## Metabolites identified across pooled tissues of Chinese hawthorn (Crataegus pinnatifida)

Chinese hawthorn (Crataegus pinnatifida) is a rosaceous tree whose fruit and leaves are used as food and in traditional medicine. Extracts from several of its tissues were combined and analysed by liquid chromatography with tandem mass spectrometry. Compounds were named by matching their fragment spectra against reference libraries, and redundant spectra were removed.

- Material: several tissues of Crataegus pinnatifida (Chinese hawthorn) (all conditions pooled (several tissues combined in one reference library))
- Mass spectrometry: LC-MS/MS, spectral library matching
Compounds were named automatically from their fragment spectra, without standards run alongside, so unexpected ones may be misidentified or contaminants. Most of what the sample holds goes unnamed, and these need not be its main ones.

- 3'-AMP
- 3,4-Dicaffeoylquinic acid
- 3-O-Feruloylquinic acid
- 4-Guanidinobutanoic acid
- 4-Oxododecanedioic acid
- 5'-Methylthioadenosine
- Azelaic acid
- Caffeoylquinic acid
- Choline
- Citramalic acid
- Citric acid
- Cryptochlorogenic acid
- Feruloyl malate
- Glutamic acid
- Guanosine
- Isofraxidin
- Jasmonic acid
- Loliolide
- Phenylalanine
- Pyridoxal
- Quinic acid
- Riboflavin
- Sinapic acid
- Syringaldehyde
- Tetrahydroharman-3-carboxylic acid
- Thiamine
- Tryptophan

Several esters of quinic acid with hydroxycinnamic acids stand out, including caffeoylquinic acid, cryptochlorogenic acid, 3-O-feruloylquinic acid and 3,4-dicaffeoylquinic acid, along with free quinic acid. These chlorogenic-acid-type phenolics are typical of rosaceous fruits and leaves. The flavonoids and procyanidins that hawthorn is known for are not among the names listed, so this short list captures only part of the plant's chemistry.